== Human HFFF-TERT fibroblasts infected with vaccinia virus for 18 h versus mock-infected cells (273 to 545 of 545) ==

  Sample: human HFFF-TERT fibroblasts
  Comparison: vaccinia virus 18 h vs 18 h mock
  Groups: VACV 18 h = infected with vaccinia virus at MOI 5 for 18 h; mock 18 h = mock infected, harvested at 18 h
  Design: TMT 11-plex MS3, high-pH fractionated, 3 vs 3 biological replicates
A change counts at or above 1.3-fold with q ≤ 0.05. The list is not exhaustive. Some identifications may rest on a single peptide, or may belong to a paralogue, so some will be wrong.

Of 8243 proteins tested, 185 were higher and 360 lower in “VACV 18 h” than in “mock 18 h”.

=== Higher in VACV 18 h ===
  OPG115 – Core protein OPG115 from Vaccinia virus  9.4-fold, q=0.01
  OPG029 – IFN signaling evasion protein OPG029 from Vaccinia virus  9.3-fold, q=0.01
  OPG174 – 3 beta-hydroxysteroid dehydrogenase/Delta 5-->4-isomerase from Vaccinia virus  8.7-fold, q=7e-05
  OPG116 – Uracil-DNA glycosylase from Vaccinia virus  8.7-fold, q=0.001
  OPG204 – Soluble interferon alpha/beta receptor OPG204 from Vaccinia virus  8.7-fold, q=7e-05
  KBTB1 – Kelch repeat and BTB domain-containing protein A55 from Vaccinia virus  8.4-fold, q=0.004
  OPG061 – Protein OPG061 from Vaccinia virus  8.3-fold, q=0.004
  VACWR165 – Protein A40 from Vaccinia virus  7.9-fold, q=0.02
  OPG197 – Protein OPG197 from Vaccinia virus  7.9-fold, q=0.008
  OPG031 – Protein C4 from Vaccinia virus  7.7-fold, q=0.0008
  VACWR178 – Protein A52 from Vaccinia virus  7.6-fold, q=0.03
  VACWR173 – Protein A47 from Vaccinia virus  7.2-fold, q=0.003
  OPG165 – Protein OPG165 from Vaccinia virus  6.9-fold, q=0.02
  OPG074 – Protein OPG074 from Vaccinia virus  6.9-fold, q=0.002
  p28 – Truncated p28 protein from Vaccinia virus  6-fold, q=0.006
  OPG024 – OPG024 protein from Vaccinia virus  5.5-fold, q=0.003
  OPG178 – Thymidylate kinase from Vaccinia virus  5.1-fold, q=0.0006
  OPG170 – Protein OPG170 from Vaccinia virus  5.1-fold, q=0.02
  EGR1 – Early growth response protein 1 from Homo sapiens  4.5-fold, q=0.006
  OPG055 – Protein OPG055 from Vaccinia virus  4-fold, q=0.02
  OPG193 – Soluble interferon gamma receptor OPG193 from Vaccinia virus  4-fold, q=0.03
  APOE – Apolipoprotein E from Homo sapiens  3.8-fold, q=0.002
  OPG038 – Early protein OPG038 from Vaccinia virus  3.3-fold, q=0.02
  OPG019 – Pro-Viral epidermal growth factor from Vaccinia virus  2.9-fold, q=0.009
  CLK1 – Dual specificity protein kinase CLK1 from Homo sapiens  2.9-fold, q=0.01
  OPG067 – Protein OPG067 from Vaccinia virus  2.9-fold, q=0.004
  JUN – Transcription factor Jun from Homo sapiens  2-fold, q=0.02
  CLEC3B – Tetranectin from Homo sapiens  1.9-fold, q=0.002
  TNFRSF10D – Tumor necrosis factor receptor superfamily member 10D from Homo sapiens  1.9-fold, q=0.01
  PTGS2 – Prostaglandin G/H synthase 2 from Homo sapiens  1.9-fold, q=0.04
  CPEB4 – Cytoplasmic polyadenylation element-binding protein 4 from Homo sapiens  1.8-fold, q=0.03
  FOSL2 – Fos-related antigen 2 from Homo sapiens  1.6-fold, q=0.01
  FOSB – Protein FosB from Homo sapiens  1.5-fold, q=0.03
  LPIN2 – Phosphatidate phosphatase LPIN2 from Homo sapiens  1.5-fold, q=0.03
  TMEM41B – Transmembrane protein 41B from Homo sapiens  1.5-fold, q=0.04
  HSPA1B – Heat shock 70 kDa protein 1B from Homo sapiens  1.5-fold, q=0.002
  XIRP1 – Xin actin-binding repeat-containing protein 1 from Homo sapiens  1.5-fold, q=0.05
  JUNB – Transcription factor JunB from Homo sapiens  1.5-fold, q=0.03
  JMJD6 – Bifunctional arginine demethylase and lysyl-hydroxylase JMJD6 from Homo sapiens  1.4-fold, q=0.03
  CCNT2 – Cyclin-T2 from Homo sapiens  1.4-fold, q=0.03
  SEC62 – Translocation protein SEC62 from Homo sapiens  1.4-fold, q=0.01
  C3 – Complement C3 from Homo sapiens  1.4-fold, q=0.01
  FBXO28 – F-box only protein 28 from Homo sapiens  1.4-fold, q=0.03
  RBM26 – RNA-binding protein 26 from Homo sapiens  1.4-fold, q=0.02
  SLC2A3 – Solute carrier family 2, facilitated glucose transporter member 3 from Homo sapiens  1.4-fold, q=0.03
  ATP5IF1 – ATPase inhibitor, mitochondrial from Homo sapiens  1.4-fold, q=0.01
  SMN1 – Survival motor neuron protein from Homo sapiens  1.3-fold, q=0.03
  CCN1 – CCN family member 1 from Homo sapiens  1.3-fold, q=0.02
  BRIX1 – Ribosome biogenesis protein BRX1 homolog from Homo sapiens  1.3-fold, q=0.03

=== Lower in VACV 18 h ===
  SLIT2 – Slit homolog 2 protein  2-fold, q=0.04
  SQLE – Squalene monooxygenase  2-fold, q=0.03
  APLP2 – Amyloid beta precursor like protein 2  2-fold, q=0.02
  USP1 – Ubiquitin carboxyl-terminal hydrolase 1  2-fold, q=0.03
  SDC2 – Syndecan-2  2-fold, q=0.01
  TSPAN5 – Tetraspanin-5  2-fold, q=0.03
  PCDHGB4 – Protocadherin gamma-B4  2-fold, q=0.05
  COL6A1 – Collagen alpha-1(VI) chain  2-fold, q=0.002
  CD248 – Endosialin  2-fold, q=0.003
  FBH1 – F-box DNA helicase 1  1.9-fold, q=0.01
  LAMB2 – Laminin subunit beta-2  1.9-fold, q=0.02
  MORF4L1 – Mortality factor 4-like protein 1  1.9-fold, q=0.03
  PCDHGB5 – Protocadherin gamma-B5  1.9-fold, q=0.02
  NEO1 – Neogenin  1.9-fold, q=0.005
  PJA2 – E3 ubiquitin-protein ligase Praja-2  1.9-fold, q=0.03
  VANGL1 – Vang-like protein 1  1.9-fold, q=0.009
  ALPK2 – Alpha-protein kinase 2  1.9-fold, q=0.008
  TSPYL4 – Testis-specific Y-encoded-like protein 4  1.9-fold, q=0.01
  ZNF503 – Zinc finger protein 503  1.9-fold, q=0.02
  FST – Follistatin  1.9-fold, q=0.008
  HOXA13 – Homeobox protein Hox-A13  1.9-fold, q=0.03
  FBLN1 – Fibulin-1  1.9-fold, q=0.03
  ADM – Pro-adrenomedullin  1.9-fold, q=0.03
  CXCL12 – Stromal cell-derived factor 1  1.9-fold, q=0.008
  IL6ST – Interleukin-6 receptor subunit beta  1.9-fold, q=0.002
  CDH6 – Cadherin-6  1.8-fold, q=0.04
  CLEC11A – C-type lectin domain family 11 member A  1.8-fold, q=0.02
  HLA-C – HLA class I histocompatibility antigen, C alpha chain  1.8-fold, q=0.03
  TCF7L1 – Transcription factor 7-like 1  1.8-fold, q=0.03
  LRIG3 – Leucine-rich repeats and immunoglobulin-like domains protein 3  1.8-fold, q=0.03
  MLLT11 – Protein AF1q  1.8-fold, q=0.05
  CREBBP – CREB-binding protein  1.8-fold, q=0.001
  GPC6 – Glypican-6  1.8-fold, q=0.005
  PCGF2 – Polycomb group RING finger protein 2  1.8-fold, q=0.02
  PPP1R8 – Nuclear inhibitor of protein phosphatase 1  1.8-fold, q=0.006
  SERPINE1 – Plasminogen activator inhibitor 1  1.8-fold, q=0.02
  ELF2 – ETS-related transcription factor Elf-2  1.8-fold, q=0.02
  FLT1 – Vascular endothelial growth factor receptor 1  1.8-fold, q=0.009
  LRRC17 – Leucine-rich repeat-containing protein 17  1.8-fold, q=0.02
  MKRN2 – E3 ubiquitin-protein ligase makorin-2  1.8-fold, q=0.009
  CUEDC2 – CUE domain-containing protein 2  1.8-fold, q=0.02
  SOX13 – Transcription factor SOX-13  1.8-fold, q=0.04
  BGN – Biglycan  1.8-fold, q=0.003
  SLC39A6 – Zinc transporter ZIP6  1.8-fold, q=0.01
  FYN – Tyrosine-protein kinase Fyn  1.8-fold, q=0.05
  PAIP2 – Polyadenylate-binding protein-interacting protein 2  1.8-fold, q=0.02
  PHLDA2 – Pleckstrin homology-like domain family A member 2  1.8-fold, q=0.02
  SKP2 – S-phase kinase-associated protein 2  1.8-fold, q=0.03
  MAP3K6 – Mitogen-activated protein kinase kinase kinase 6  1.8-fold, q=0.03
  EPHA2 – Ephrin type-A receptor 2  1.8-fold, q=0.001
  CEP152 – Centrosomal protein of 152 kDa  1.8-fold, q=0.02
  B2M – Beta-2-microglobulin  1.7-fold, q=0.008
  RNF214 – RING finger protein 214  1.7-fold, q=0.006
  ATAD2 – ATPase family AAA domain-containing protein 2  1.7-fold, q=0.01
  ZBTB17 – Zinc finger and BTB domain-containing protein 17  1.7-fold, q=0.03
  CD81 – CD81 antigen  1.7-fold, q=0.009
  LAMA4 – Laminin subunit alpha-4  1.7-fold, q=0.02
  GOLM1 – Golgi membrane protein 1  1.7-fold, q=0.01
  TCEA2 – Transcription elongation factor A protein 2  1.7-fold, q=0.03
  CDH11 – Cadherin-11  1.7-fold, q=0.008
  NBR1 – Next to BRCA1 gene 1 protein  1.7-fold, q=0.02
  PHC1 – Polyhomeotic-like protein 1  1.7-fold, q=0.04
  LIX1L – LIX1-like protein  1.7-fold, q=0.02
  ZC3HAV1 – Zinc finger CCCH-type antiviral protein 1  1.7-fold, q=0.009
  SPIN2B – Spindlin-2B  1.7-fold, q=0.04
  PDCD4 – Programmed cell death protein 4  1.7-fold, q=0.008
  MMP14 – Matrix metalloproteinase-14  1.7-fold, q=0.005
  SLIT3 – Slit homolog 3 protein  1.7-fold, q=0.05
  USP22 – Ubiquitin carboxyl-terminal hydrolase 22  1.7-fold, q=0.02
  PTPRS – Receptor-type tyrosine-protein phosphatase S  1.7-fold, q=0.005
  PHYH – Phytanoyl-CoA dioxygenase, peroxisomal  1.7-fold, q=0.03
  EFNB2 – Ephrin-B2  1.7-fold, q=0.01
  HMGXB3 – HMG domain-containing protein 3  1.7-fold, q=0.04
  LDB1 – LIM domain-binding protein 1  1.7-fold, q=0.04
  NID2 – Nidogen-2  1.7-fold, q=0.01
  SDF4 – 45 kDa calcium-binding protein  1.7-fold, q=0.009
  C6orf89 – Bombesin receptor-activated protein C6orf89  1.7-fold, q=0.04
  SLC44A1 – Choline transporter-like protein 1  1.7-fold, q=0.01
  ITGBL1 – Integrin beta-like protein 1  1.7-fold, q=0.01
  LOXL2 – Lysyl oxidase homolog 2  1.6-fold, q=0.001
  ZFP36L1 – mRNA decay activator protein ZFP36L1  1.6-fold, q=0.03
  LMO4 – LIM domain transcription factor LMO4  1.6-fold, q=0.03
  HLTF – Helicase-like transcription factor  1.6-fold, q=0.006
  AHDC1 – Transcription factor Gibbin  1.6-fold, q=0.01
  CEP131 – Centrosomal protein of 131 kDa  1.6-fold, q=0.02
  AGRN – Agrin  1.6-fold, q=0.04
  IRF9 – Interferon regulatory factor 9  1.6-fold, q=0.02
  HMCES – Abasic site processing protein HMCES  1.6-fold, q=0.01
  FAM32A – Protein FAM32A  1.6-fold, q=0.02
  SIVA1 – Apoptosis regulatory protein Siva  1.6-fold, q=0.04
  CRIPT – Cysteine-rich PDZ-binding protein  1.6-fold, q=0.03
  ZNF768 – Zinc finger protein 768  1.6-fold, q=0.04
  TIMP2 – Metalloproteinase inhibitor 2  1.6-fold, q=0.04
  CTSK – Cathepsin K  1.6-fold, q=0.04
  FEM1B – Protein fem-1 homolog B  1.6-fold, q=0.02
  SDCBP – Syntenin-1  1.6-fold, q=0.02
  LOXL3 – Lysyl oxidase homolog 3  1.6-fold, q=0.03
  CLK3 – Dual specificity protein kinase CLK3  1.6-fold, q=0.04
  MARF1 – Meiosis regulator and mRNA stability factor 1  1.6-fold, q=0.03
  REST – RE1-silencing transcription factor  1.6-fold, q=0.03
  UBR1 – E3 ubiquitin-protein ligase UBR1  1.6-fold, q=0.008
  LRRC41 – Leucine-rich repeat-containing protein 41  1.6-fold, q=0.008
  CCPG1 – Cell cycle progression protein 1  1.6-fold, q=0.04
  KRIT1 – Krev interaction trapped protein 1  1.6-fold, q=0.02
  LZTS2 – Leucine zipper putative tumor suppressor 2  1.6-fold, q=0.02
  ISCA1 – Iron-sulfur cluster assembly 1 homolog, mitochondrial  1.6-fold, q=0.04
  LTBR – Tumor necrosis factor receptor superfamily member 3  1.6-fold, q=0.02
  ZBTB33 – Transcriptional regulator Kaiso  1.6-fold, q=0.03
  THBS1 – Thrombospondin-1  1.6-fold, q=0.01
  COLEC12 – Collectin-12  1.5-fold, q=0.006
  JAK1 – Tyrosine-protein kinase JAK1  1.5-fold, q=0.01
  CDH2 – Cadherin-2  1.5-fold, q=0.003
  TMEM119 – Transmembrane protein 119  1.5-fold, q=0.02
  BTBD2 – BTB/POZ domain-containing protein 2  1.5-fold, q=0.04
  EGFR – Epidermal growth factor receptor  1.5-fold, q=0.009
  ARHGAP23 – Rho GTPase-activating protein 23  1.5-fold, q=0.05
  IFT80 – Intraflagellar transport protein 80 homolog  1.5-fold, q=0.02
  CERCAM – Inactive glycosyltransferase 25 family member 3  1.5-fold, q=0.03
  FRMD4A – FERM domain-containing protein 4A  1.5-fold, q=0.009
  L1CAM – Neural cell adhesion molecule L1  1.5-fold, q=0.03
  NRP1 – Neuropilin-1  1.5-fold, q=0.003
  TRIM26 – Tripartite motif-containing protein 26  1.5-fold, q=0.02
  PDGFRB – Platelet-derived growth factor receptor beta  1.5-fold, q=0.005
  COA4 – Cytochrome c oxidase assembly factor 4 homolog, mitochondrial  1.5-fold, q=0.04
  ATF6 – Cyclic AMP-dependent transcription factor ATF-6 alpha  1.5-fold, q=0.04
  EP300 – Histone acetyltransferase p300  1.5-fold, q=0.01
  BCAM – Basal cell adhesion molecule  1.5-fold, q=0.02
  POLI – DNA polymerase iota  1.5-fold, q=0.03
  ACAN – Aggrecan core protein  1.5-fold, q=0.03
  NID1 – Nidogen-1  1.5-fold, q=0.03
  FADS1 – Acyl-CoA (8-3)-desaturase  1.5-fold, q=0.03
  TNIP1 – TNFAIP3-interacting protein 1  1.5-fold, q=0.05
  TRIM25 – E3 ubiquitin/ISG15 ligase TRIM25  1.5-fold, q=0.01
  RCAN1 – Calcipressin-1  1.5-fold, q=0.04
  COL16A1 – Collagen alpha-1(XVI) chain  1.5-fold, q=0.04
  UBL5 – Ubiquitin-like protein 5  1.5-fold, q=0.05
  MCL1 – Induced myeloid leukemia cell differentiation protein Mcl-1  1.5-fold, q=0.05
  MAML2 – Mastermind-like protein 2  1.5-fold, q=0.03
  PXDN – Peroxidasin homolog  1.5-fold, q=0.005
  LBH – Protein LBH  1.5-fold, q=0.03
  KIF23 – Kinesin-like protein KIF23  1.5-fold, q=0.03
  ADAM9 – Disintegrin and metalloproteinase domain-containing protein 9  1.5-fold, q=0.02
  LRP10 – Low-density lipoprotein receptor-related protein 10  1.5-fold, q=0.05
  CD151 – CD151 antigen  1.5-fold, q=0.007
  NOTCH2 – Neurogenic locus notch homolog protein 2  1.5-fold, q=0.02
  TCF12 – Transcription factor 12  1.5-fold, q=0.04
  IVNS1ABP – Influenza virus NS1A-binding protein  1.5-fold, q=0.02
  MRTFA – Myocardin-related transcription factor A  1.5-fold, q=0.03
  CDC25C – M-phase inducer phosphatase 3  1.4-fold, q=0.04
  RAB3IL1 – Guanine nucleotide exchange factor for Rab-3A  1.4-fold, q=0.03
  ROBO1 – Roundabout homolog 1  1.4-fold, q=0.007
  VAMP5 – Vesicle-associated membrane protein 5  1.4-fold, q=0.02
  FTH1 – Ferritin heavy chain  1.4-fold, q=0.03
  TNS2 – Tensin-2  1.4-fold, q=0.02
  TRIM56 – E3 ubiquitin-protein ligase TRIM56  1.4-fold, q=0.03
  NUDCD3 – NudC domain-containing protein 3  1.4-fold, q=0.02
  AGA – N(4)-(beta-N-acetylglucosaminyl)-L-asparaginase  1.4-fold, q=0.02
  PPIL2 – RING-type E3 ubiquitin-protein ligase PPIL2  1.4-fold, q=0.008
  SH3PXD2A – SH3 and PX domain-containing protein 2A  1.4-fold, q=0.01
  PARP14 – Protein mono-ADP-ribosyltransferase PARP14  1.4-fold, q=0.01
  GRSF1 – G-rich sequence factor 1  1.4-fold, q=0.01
  LGMN – Legumain  1.4-fold, q=0.04
  CEP250 – Centrosome-associated protein CEP250  1.4-fold, q=0.01
  MAGED2 – Melanoma-associated antigen D2  1.4-fold, q=0.03
  DHFR – Dihydrofolate reductase  1.4-fold, q=0.008
  GRN – Progranulin  1.4-fold, q=0.03
  DTX3L – E3 ubiquitin-protein ligase DTX3L  1.4-fold, q=0.02
  BCL9L – B-cell CLL/lymphoma 9-like protein  1.4-fold, q=0.02
  IRF2BP2 – Interferon regulatory factor 2-binding protein 2  1.4-fold, q=0.04
  MXRA5 – Matrix-remodeling-associated protein 5  1.4-fold, q=0.03
  SSU72 – RNA polymerase II subunit A C-terminal domain phosphatase SSU72  1.4-fold, q=0.05
  CPD – Carboxypeptidase D  1.4-fold, q=0.005
  FDPS – Farnesyl pyrophosphate synthase  1.4-fold, q=0.03
  STEAP3 – Metalloreductase STEAP3  1.4-fold, q=0.04
  SYF2 – Pre-mRNA-splicing factor SYF2  1.4-fold, q=0.05
  SMPD1 – Sphingomyelin phosphodiesterase  1.4-fold, q=0.03
  SLC39A10 – Zinc transporter ZIP10  1.4-fold, q=0.04
  SELENOS – Selenoprotein S  1.4-fold, q=0.02
  KHNYN – Protein KHNYN  1.4-fold, q=0.04
  ANKRD11 – Ankyrin repeat domain-containing protein 11  1.4-fold, q=0.02
  CDR2L – Cerebellar degeneration-related protein 2-like  1.4-fold, q=0.03
  GAS6 – Growth arrest-specific protein 6  1.4-fold, q=0.04
  PCDH18 – Protocadherin-18  1.4-fold, q=0.03
  GLUL – Glutamine synthetase  1.4-fold, q=0.02
  VSIR – V-type immunoglobulin domain-containing suppressor of T-cell activation  1.4-fold, q=0.02
  DNAJB6 – DnaJ homolog subfamily B member 6  1.4-fold, q=0.03
  BMP1 – Bone morphogenetic protein 1  1.4-fold, q=0.04
  SLC38A2 – Sodium-coupled neutral amino acid symporter 2  1.4-fold, q=0.04
  KIF20A – Kinesin-like protein KIF20A  1.4-fold, q=0.02
  PTPRG – Receptor-type tyrosine-protein phosphatase gamma  1.4-fold, q=0.03
  DCAF8 – DDB1- and CUL4-associated factor 8  1.4-fold, q=0.03
  ROCK1 – Rho-associated protein kinase 1  1.4-fold, q=0.01
  MOXD1 – DBH-like monooxygenase protein 1  1.4-fold, q=0.02
  LYN – Tyrosine-protein kinase Lyn  1.4-fold, q=0.02
  USP11 – Ubiquitin carboxyl-terminal hydrolase 11  1.4-fold, q=0.02
  COL6A3 – Collagen alpha-3(VI) chain  1.4-fold, q=0.003
  C12orf57 – Protein C10  1.4-fold, q=0.02
  PTPRM – Receptor-type tyrosine-protein phosphatase mu  1.4-fold, q=0.03
  SGCB – Beta-sarcoglycan  1.4-fold, q=0.02
  MAB21L1 – Putative nucleotidyltransferase MAB21L1  1.4-fold, q=0.03
  SLC1A4 – Neutral amino acid transporter A  1.4-fold, q=0.03
  TAX1BP1 – Tax1-binding protein 1  1.4-fold, q=0.03
  ZNHIT6 – Box C/D snoRNA protein 1  1.4-fold, q=0.03
  PHC2 – Polyhomeotic-like protein 2  1.4-fold, q=0.03
  TGOLN2 – Trans-Golgi network integral membrane protein 2  1.4-fold, q=0.02
  PHC3 – Polyhomeotic-like protein 3  1.3-fold, q=0.04
  UNC5B – Netrin receptor UNC5B  1.3-fold, q=0.04
  FZD1 – Frizzled-1  1.3-fold, q=0.04
  TYK2 – Non-receptor tyrosine-protein kinase TYK2  1.3-fold, q=0.04
  RIN1 – Ras and Rab interactor 1  1.3-fold, q=0.03
  PKIG – cAMP-dependent protein kinase inhibitor gamma  1.3-fold, q=0.05
  RBPMS – RNA-binding protein with multiple splicing  1.3-fold, q=0.02
  FKBP8 – Peptidyl-prolyl cis-trans isomerase FKBP8  1.3-fold, q=0.01
  TLE4 – Transducin-like enhancer protein 4  1.3-fold, q=0.04
  TCF25 – Ribosome quality control complex subunit TCF25  1.3-fold, q=0.03
  LGALS8 – Galectin-8  1.3-fold, q=0.04
  UBE2L6 – Ubiquitin/ISG15-conjugating enzyme E2 L6  1.3-fold, q=0.03
  TRAF5 – TNF receptor-associated factor 5  1.3-fold, q=0.03
  SPC25 – Kinetochore protein Spc25  1.3-fold, q=0.03
  ARMCX2 – Armadillo repeat-containing X-linked protein 2  1.3-fold, q=0.04
  MED27 – Mediator of RNA polymerase II transcription subunit 27  1.3-fold, q=0.05
  SLC44A2 – Choline transporter-like protein 2  1.3-fold, q=0.04
  CTNNB1 – Catenin beta-1  1.3-fold, q=0.04
  CASP2 – Caspase-2  1.3-fold, q=0.03